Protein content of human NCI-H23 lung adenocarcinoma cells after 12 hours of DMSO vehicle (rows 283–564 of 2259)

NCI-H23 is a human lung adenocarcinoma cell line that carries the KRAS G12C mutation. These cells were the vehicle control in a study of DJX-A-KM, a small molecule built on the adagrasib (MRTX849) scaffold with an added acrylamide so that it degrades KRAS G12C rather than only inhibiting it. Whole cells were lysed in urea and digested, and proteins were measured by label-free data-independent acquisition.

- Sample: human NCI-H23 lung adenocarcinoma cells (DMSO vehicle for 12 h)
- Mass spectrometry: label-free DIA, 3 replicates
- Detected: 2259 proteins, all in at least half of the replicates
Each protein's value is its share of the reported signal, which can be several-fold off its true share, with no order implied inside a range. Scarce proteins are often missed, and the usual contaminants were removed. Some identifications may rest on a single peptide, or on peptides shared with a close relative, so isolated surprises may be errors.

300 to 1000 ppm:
ACLY (ATP-citrate synthase) [P53396]; ACOT7 (Cytosolic acyl coenzyme A thioester hydrolase) [O00154]; ACTR3 (Actin-related protein 3) [P61158]; ADRM1 (Proteasomal ubiquitin receptor ADRM1) [Q16186]; AHNAK (Neuroblast differentiation-associated protein AHNAK) [Q09666]; AHSA1 (Activator of 90 kDa heat shock protein ATPase homolog 1) [O95433]; AIP (AH receptor-interacting protein) [O00170]; AKAP12 (A-kinase anchor protein 12) [Q02952]; AKR1B1 (Aldo-keto reductase family 1 member B1) [P15121]; ANP32B (Acidic leucine-rich nuclear phosphoprotein 32 family member B) [Q92688]; ANXA7 (Annexin A7) [P20073]; ARF3/ARF1 (ADP-ribosylation factor 3) [P61204]; ARF4 (ADP-ribosylation factor 4) [P18085]; ARGLU1 (Arginine and glutamate-rich protein 1) [Q9NWB6]; ARPC3 (Actin-related protein 2/3 complex subunit 3) [O15145]; ASNS (Asparagine synthetase [glutamine-hydrolyzing]) [P08243]; ATAD3A/ATAD3B (ATPase family AAA domain-containing protein 3A) [Q9NVI7]; ATP1B3 (Sodium/potassium-transporting ATPase subunit beta-3) [P54709]; ATP5F1D (ATP synthase F(1) complex subunit delta, mitochondrial) [P30049]; ATP5MG (ATP synthase F(0) complex subunit g, mitochondrial) [O75964].
BASP1 (Brain acid soluble protein 1) [P80723]; BCAP31 (B-cell receptor-associated protein 31) [P51572]; BSG (Basigin) [P35613]; BTF3L4 (Transcription factor BTF3 homolog 4) [Q96K17]; C1QBP (Complement component 1 Q subcomponent-binding protein, mitochondrial) [Q07021]; CALR (Calreticulin) [P27797]; CAND1 (Cullin-associated NEDD8-dissociated protein 1) [Q86VP6]; CANX (Calnexin) [P27824]; CBR1 (Carbonyl reductase [NADPH] 1) [P16152]; CCT6A (T-complex protein 1 subunit zeta) [P40227]; CDK1 (Cyclin-dependent kinase 1) [P06493]; CHCHD3 (MICOS complex subunit MIC19) [Q9NX63]; CKB (Creatine kinase B-type) [P12277]; CNDP2 (Cytosolic non-specific dipeptidase) [Q96KP4]; CNN2 (Calponin-2) [Q99439]; COPA (Coatomer subunit alpha) [P53621]; CS (Citrate synthase, mitochondrial) [O75390]; CSDE1 (Cold shock domain-containing protein E1) [O75534]; CSE1L (Exportin-2) [P55060]; CTPS2/CTPS1 (CTP synthase 2) [Q9NRF8].
CYCS (Cytochrome c) [P99999]; DDTL/DDT (D-dopachrome decarboxylase-like protein) [A6NHG4]; DDX21 (Nucleolar RNA helicase 2) [Q9NR30]; DDX4/DDX3Y/DDX3X (Probable ATP-dependent RNA helicase DDX4) [Q9NQI0]; DDX47 (Probable ATP-dependent RNA helicase DDX47) [Q9H0S4]; DLAT (Dihydrolipoyllysine-residue acetyltransferase component of pyruvate dehydrogenase complex, mitochondrial) [P10515]; DPYSL2 (Dihydropyrimidinase-related protein 2) [Q16555]; DUT (Deoxyuridine 5'-triphosphate nucleotidohydrolase, mitochondrial) [P33316]; EBNA1BP2 (Probable rRNA-processing protein EBP2) [Q99848]; EFTUD2 (116 kDa U5 small nuclear ribonucleoprotein component) [Q15029]; EIF3B (Eukaryotic translation initiation factor 3 subunit B) [P55884]; EIF3E (Eukaryotic translation initiation factor 3 subunit E) [P60228]; EIF3F (Eukaryotic translation initiation factor 3 subunit F) [O00303]; EIF4A2 (Eukaryotic initiation factor 4A-II) [Q14240]; EIF5B (Eukaryotic translation initiation factor 5B) [O60841]; EMG1 (Ribosomal RNA small subunit methyltransferase NEP1) [Q92979]; EML4 (Echinoderm microtubule-associated protein-like 4) [Q9HC35]; EPRS1 (Bifunctional glutamate/proline--tRNA ligase) [P07814]; ETF1 (Eukaryotic peptide chain release factor subunit 1) [P62495]; FASN (Fatty acid synthase) [P49327].
FUS (RNA-binding protein FUS) [P35637]; G3BP1 (Ras GTPase-activating protein-binding protein 1) [Q13283]; GDI2 (Rab GDP dissociation inhibitor beta) [P50395]; GET3 (ATPase GET3) [O43681]; GNB1/GNB2/GNB3 (Guanine nucleotide-binding protein G(I)/G(S)/G(T) subunit beta-1) [P62873]; GOT2 (Aspartate aminotransferase, mitochondrial) [P00505]; GRPEL1 (GrpE protein homolog 1, mitochondrial) [Q9HAV7]; GSTO1 (Glutathione S-transferase omega-1) [P78417]; HINT1 (Adenosine 5'-monophosphoramidase HINT1) [P49773]; HMGB1/HMGB2 (High mobility group protein B1) [P09429]; HNRNPH3 (Heterogeneous nuclear ribonucleoprotein H3) [P31942]; HSPH1 (Heat shock protein 105 kDa) [Q92598]; ILF3/STRBP (Interleukin enhancer-binding factor 3) [Q12906]; IPO4 (Importin-4) [Q8TEX9]; JPT1 (Jupiter microtubule associated homolog 1) [Q9UK76]; KPNA1 (Importin subunit alpha-5) [P52294]; LAMP2 (Lysosome-associated membrane glycoprotein 2) [P13473]; MAGEC1/MAGEB3/MAGEA4/… (Melanoma-associated antigen C1) [O60732]; MAPK1 (Mitogen-activated protein kinase 1) [P28482]; MARS1 (Methionine--tRNA ligase, cytoplasmic) [P56192].
MAT2B (Methionine adenosyltransferase 2 subunit beta) [Q9NZL9]; MCM3 (DNA replication licensing factor MCM3) [P25205]; MCM4 (DNA replication licensing factor MCM4) [P33991]; MCM5 (DNA replication licensing factor MCM5) [P33992]; MCM6 (DNA replication licensing factor MCM6) [Q14566]; MT-CO2 (Cytochrome c oxidase subunit 2) [P00403]; NAXE (NAD(P)H-hydrate epimerase) [Q8NCW5]; NEDD8 (Ubiquitin-like protein NEDD8) [Q15843]; NOP2 (28S rRNA (cytosine(4447)-C(5))-methyltransferase) [P46087]; NUTF2 (Nuclear transport factor 2) [P61970]; OAT (Ornithine aminotransferase, mitochondrial) [P04181]; OLA1 (Obg-like ATPase 1) [Q9NTK5]; PABPC4 (Polyadenylate-binding protein 4) [Q13310]; PABPN1/PABPN1L (Polyadenylate-binding protein 2) [Q86U42]; PAFAH1B3 (Platelet-activating factor acetylhydrolase IB subunit alpha1) [Q15102]; PAICS (Bifunctional phosphoribosylaminoimidazole carboxylase/phosphoribosylaminoimidazole succinocarboxamide synthetase) [P22234]; PARP1 (Poly [ADP-ribose] polymerase 1) [P09874]; PCMT1 (Protein-L-isoaspartate(D-aspartate) O-methyltransferase) [P22061]; PCNA (Proliferating cell nuclear antigen) [P12004]; PDCD5 (Programmed cell death protein 5) [O14737].
PDIA3 (Protein disulfide-isomerase A3) [P30101]; PDIA4 (Protein disulfide-isomerase A4) [P13667]; PES1 (Pescadillo homolog) [O00541]; PFDN2 (Prefoldin subunit 2) [Q9UHV9]; PFDN5 (Prefoldin subunit 5) [Q99471]; PFKP (ATP-dependent 6-phosphofructokinase, platelet type) [Q01813]; PLEC (Plectin) [Q15149]; PLS3 (Plastin-3) [P13797]; PNPT1 (Polyribonucleotide nucleotidyltransferase 1, mitochondrial) [Q8TCS8]; PPP2R1A (Serine/threonine-protein phosphatase 2A 65 kDa regulatory subunit A alpha isoform) [P30153]; PRDX3 (Thioredoxin-dependent peroxide reductase, mitochondrial) [P30048]; PRDX5 (Peroxiredoxin-5, mitochondrial) [P30044]; PRMT5 (Protein arginine N-methyltransferase 5) [O14744]; PSMA7 (Proteasome subunit alpha type-7) [O14818]; PSMB4 (Proteasome subunit beta type-4) [P28070]; PSMC3 (26S proteasome regulatory subunit 6A) [P17980]; PSMC4 (26S proteasome regulatory subunit 6B) [P43686]; PSMC5 (26S proteasome regulatory subunit 8) [P62195]; PSMD14 (26S proteasome non-ATPase regulatory subunit 14) [O00487]; PSMD8 (26S proteasome non-ATPase regulatory subunit 8) [P48556].
PTBP1 (Polypyrimidine tract-binding protein 1) [P26599]; PTMS (Parathymosin) [P20962]; PUF60 (Poly(U)-binding-splicing factor PUF60) [Q9UHX1]; PYGM/PYGL/PYGB (Glycogen phosphorylase, muscle form) [P11217]; RAB1A/RAB1B (Ras-related protein Rab-1A) [P62820]; RAB7A (Ras-related protein Rab-7a) [P51149]; RAC1/RAC2/RAC3 (Ras-related C3 botulinum toxin substrate 1) [P63000]; RALY (RNA-binding protein Raly) [Q9UKM9]; RAP1A/RAP1B (Ras-related protein Rap-1A) [P62834]; RARS1 (Arginine--tRNA ligase, cytoplasmic) [P54136]; RBM39 (RNA-binding protein 39) [Q14498]; RBM4/RBM4B (RNA-binding protein 4) [Q9BWF3]; RCC2 (Protein RCC2) [Q9P258]; RNH1 (Ribonuclease inhibitor) [P13489]; RPL13AP3/RPL13A (Putative ribosomal protein uL13-like) [Q6NVV1]; RPL17 (Large ribosomal subunit protein uL22) [P18621]; RPL21 (Large ribosomal subunit protein eL21) [P46778]; RPL26L1/RPL26 (Ribosomal protein uL24-like) [Q9UNX3]; RPL28 (Large ribosomal subunit protein eL28) [P46779]; RPL3 (Large ribosomal subunit protein uL3) [P39023].
RPL37AP8/RPL37A (Putative ribosomal protein eL43-like) [A6NKH3]; RPLP0 (Large ribosomal subunit protein uL10) [P05388]; RPN1 (Dolichyl-diphosphooligosaccharide--protein glycosyltransferase subunit 1) [P04843]; RPS10P5/RPS10 (Putative ribosomal protein eS10-like) [Q9NQ39]; RRM2 (Ribonucleoside-diphosphate reductase subunit M2) [P31350]; RRS1 (Ribosome biogenesis regulatory protein homolog) [Q15050]; RSL1D1 (Ribosomal L1 domain-containing protein 1) [O76021]; RTN4 (Reticulon-4) [Q9NQC3]; SAP18 (Histone deacetylase complex subunit SAP18) [O00422]; SARNP (SAP domain-containing ribonucleoprotein) [P82979]; SARS1 (Serine--tRNA ligase, cytoplasmic) [P49591]; SEPTIN6/SEPTIN8/SEPTIN11 (Septin-6) [Q14141]; SET/SETSIP (Protein SET) [Q01105]; SF3A1 (Splicing factor 3A subunit 1) [Q15459]; SF3B3 (Splicing factor 3B subunit 3) [Q15393]; SLC25A3 (Solute carrier family 25 member 3) [Q00325]; SNRNP70 (U1 small nuclear ribonucleoprotein 70 kDa) [P08621]; SNRPD3 (Small nuclear ribonucleoprotein Sm D3) [P62318]; SRI (Sorcin) [P30626]; SRM (Spermidine synthase) [P19623].
SRRM2 (Serine/arginine repetitive matrix protein 2) [Q9UQ35]; SRSF7 (Serine/arginine-rich splicing factor 7) [Q16629]; SSBP1 (Single-stranded DNA-binding protein, mitochondrial) [Q04837]; SSRP1 (FACT complex subunit SSRP1) [Q08945]; ST13P4/ST13 (Putative protein FAM10A4) [Q8IZP2]; STMN2 (Stathmin-2) [Q93045]; STRAP (Serine-threonine kinase receptor-associated protein) [Q9Y3F4]; SUMO1P1/SUMO1 (Small ubiquitin-related modifier 5) [G2XKQ0]; SUPT16H (FACT complex subunit SPT16) [Q9Y5B9]; SYNPO2 (Synaptopodin-2) [Q9UMS6]; TALDO1 (Transaldolase) [P37837]; TBCB (Tubulin-folding cofactor B) [Q99426]; TCP1 (T-complex protein 1 subunit alpha) [P17987]; TLN1 (Talin-1) [Q9Y490]; TMPO (Lamina-associated polypeptide 2, isoforms beta/gamma) [P42167]; TMSB4X (Thymosin beta-4) [P62328]; TNPO1 (Transportin-1) [Q92973]; TRAP1 (Heat shock protein 75 kDa, mitochondrial) [Q12931]; TRAPPC3 (Trafficking protein particle complex subunit 3) [O43617]; TRIM28 (Transcription intermediary factor 1-beta) [Q13263].
TXNDC12 (Thioredoxin domain-containing protein 12) [O95881]; TXNL1 (Thioredoxin-like protein 1) [O43396]; UBE2M (NEDD8-conjugating enzyme Ubc12) [P61081]; UBE2V2 (Ubiquitin-conjugating enzyme E2 variant 2) [Q15819]; USP14 (Ubiquitin carboxyl-terminal hydrolase 14) [P54578]; USP5 (Ubiquitin carboxyl-terminal hydrolase 5) [P45974]; VARS1 (Valine--tRNA ligase) [P26640]; VCL (Vinculin) [P18206]; VDAC1 (Non-selective voltage-gated ion channel VDAC1) [P21796]; VMA21 (Vacuolar ATPase assembly integral membrane protein VMA21) [Q3ZAQ7]; WDR77 (Methylosome protein WDR77) [Q9BQA1]; XPO1 (Exportin-1) [O14980]; XRCC5 (X-ray repair cross-complementing protein 5) [P13010]; YARS1 (Tyrosine--tRNA ligase, cytoplasmic) [P54577]; YWHAG (14-3-3 protein gamma) [P61981]; ZNF324B/ZNF324 (Zinc finger protein 324B) [Q6AW86]; ZYX (Zyxin) [Q15942].

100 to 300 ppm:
AIMP1 (Aminoacyl tRNA synthase complex-interacting multifunctional protein 1) [Q12904]; AP5Z1 (AP-5 complex subunit zeta-1) [O43299]; ARCN1 (Coatomer subunit delta) [P48444]; BCLAF1 (Bcl-2-associated transcription factor 1) [Q9NYF8]; BRIX1 (Ribosome biogenesis protein BRX1 homolog) [Q8TDN6]; CAD (Multifunctional protein CAD) [P27708]; CCAR2 (Cell cycle and apoptosis regulator protein 2) [Q8N163]; CD151 (CD151 antigen) [P48509]; CHCHD2 (Coiled-coil-helix-coiled-coil-helix domain-containing protein 2) [Q9Y6H1]; CLUH (Clustered mitochondria protein homolog) [O75153]; CNTNAP4 (Contactin-associated protein-like 4) [Q9C0A0]; COX4I1 (Cytochrome c oxidase subunit 4 isoform 1, mitochondrial) [P13073]; CRIP1 (Cysteine-rich protein 1) [P50238]; CUTA (Protein CutA) [O60888]; DAZAP1 (DAZ-associated protein 1) [Q96EP5]; DDOST (Dolichyl-diphosphooligosaccharide--protein glycosyltransferase 48 kDa subunit) [P39656]; DDX1 (ATP-dependent RNA helicase DDX1) [Q92499]; DLST (Dihydrolipoyllysine-residue succinyltransferase component of 2-oxoglutarate dehydrogenase complex, mitochondrial) [P36957]; DNAJA2 (DnaJ homolog subfamily A member 2) [O60884]; DYNC1H1 (Cytoplasmic dynein 1 heavy chain 1) [Q14204]; EIF3G (Eukaryotic translation initiation factor 3 subunit G) [O75821]; EIF3H (Eukaryotic translation initiation factor 3 subunit H) [O15372]; EIF3I (Eukaryotic translation initiation factor 3 subunit I) [Q13347]; ESD (S-formylglutathione hydrolase) [P10768]; EZR (Ezrin) [P15311]; FDPS (Farnesyl pyrophosphate synthase) [P14324]; GLS (Glutaminase kidney isoform, mitochondrial) [O94925]; GPI (Glucose-6-phosphate isomerase) [P06744]; GTPBP4 (GTP-binding protein 4) [Q9BZE4].
HADHB (Trifunctional enzyme subunit beta, mitochondrial) [P55084]; HCFC1 (Host cell factor 1) [P51610]; HNRNPAB (Heterogeneous nuclear ribonucleoprotein A/B) [Q99729]; IPO5 (Importin-5) [O00410]; LYPLA1 (Acyl-protein thioesterase 1) [O75608]; MAP4 (Microtubule-associated protein 4) [P27816]; MCM2 (DNA replication licensing factor MCM2) [P49736]; MCM7 (DNA replication licensing factor MCM7) [P33993]; NACA (Nascent polypeptide-associated complex subunit alpha) [Q13765]; NMES1 (Normal mucosa of esophagus-specific gene 1 protein) [Q9C002]; NMT1/NMT2 (Glycylpeptide N-tetradecanoyltransferase 1) [P30419]; NOLC1 (Nucleolar and coiled-body phosphoprotein 1) [Q14978]; NSUN2 (RNA cytosine C(5)-methyltransferase NSUN2) [Q08J23]; OTUB1 (Ubiquitin thioesterase OTUB1) [Q96FW1]; PNP (Purine nucleoside phosphorylase) [P00491]; POLD1 (DNA polymerase delta catalytic subunit) [P28340]; POLR2B (DNA-directed RNA polymerase II subunit RPB2) [P30876]; PPAT (Amidophosphoribosyltransferase) [Q06203]; PPM1G (Protein phosphatase 1G) [O15355]; PRPF8 (Pre-mRNA-processing-splicing factor 8) [Q6P2Q9]; PRPS1/PRPS1L1/PRPS2 (Ribose-phosphate pyrophosphokinase 1) [P60891]; PSMB1 (Proteasome subunit beta type-1) [P20618]; PSMB7 (Proteasome subunit beta type-7) [Q99436]; PSMB9 (Proteasome subunit beta type-9) [P28065]; PSMD11 (26S proteasome non-ATPase regulatory subunit 11) [O00231]; PSMD13 (26S proteasome non-ATPase regulatory subunit 13) [Q9UNM6]; PSMD2 (26S proteasome non-ATPase regulatory subunit 2) [Q13200]; PTBP2 (Polypyrimidine tract-binding protein 2) [Q9UKA9]; QARS1 (Glutamine--tRNA ligase) [P47897].
RAB11B/RAB11A (Ras-related protein Rab-11B) [Q15907]; RAD23A/RAD23B (UV excision repair protein RAD23 homolog A) [P54725]; RANGAP1 (Ran GTPase-activating protein 1) [P46060]; RPS24 (Small ribosomal subunit protein eS24) [P62847]; S100A10 (Protein S100-A10) [P60903]; SART3 (Spliceosome associated factor 3, U4/U6 recycling protein) [Q15020]; SERBP1 (SERPINE1 mRNA-binding protein 1) [Q8NC51]; SERPINH1 (Serpin H1) [P50454]; SF3B1 (Splicing factor 3B subunit 1) [O75533]; SH3BGRL3 (SH3 domain-binding glutamic acid-rich-like protein 3) [Q9H299]; SH3GL1 (Endophilin-A2) [Q99961]; SND1 (Staphylococcal nuclease domain-containing protein 1) [Q7KZF4]; SNRNP200 (U5 small nuclear ribonucleoprotein 200 kDa helicase) [O75643]; SON (Protein SON) [P18583]; SRP14 (Signal recognition particle 14 kDa protein) [P37108]; SRRT (Serrate RNA effector molecule homolog) [Q9BXP5]; SSB (Lupus La protein) [P05455]; STAT1 (Signal transducer and activator of transcription 1-alpha/beta) [P42224]; STAU1 (Double-stranded RNA-binding protein Staufen homolog 1) [O95793]; THRAP3 (Thyroid hormone receptor-associated protein 3) [Q9Y2W1]; TIMM13 (Mitochondrial import inner membrane translocase subunit Tim13) [Q9Y5L4]; TPT1 (TPT1-like protein) [Q56UQ5]; TRMT112 (Multifunctional methyltransferase subunit TRM112-like protein) [Q9UI30]; TSN (Translin) [Q15631]; TXNDC17 (Thioredoxin domain-containing protein 17) [Q9BRA2]; UAP1/UAP1L1 (UDP-N-acetylhexosamine pyrophosphorylase) [Q16222]; YBX2/YBX1/YBX3 (Y-box-binding protein 2) [Q9Y2T7].